**SPC3 – Signal peptidase subunit 3 in Candida albicans**

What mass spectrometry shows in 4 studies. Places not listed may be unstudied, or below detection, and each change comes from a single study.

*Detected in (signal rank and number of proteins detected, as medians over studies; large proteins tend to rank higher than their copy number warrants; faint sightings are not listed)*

- cultured cells: #2200 of 3600 (3 studies, 2100 to 2400)
- bone marrow-derived macrophages (Mus musculus with Candida albicans): #5000 of 9300 (1 study)

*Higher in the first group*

- Lee medium vs YNB minimal medium [Candida albicans SC5314 cells]: 4.2x (n=4)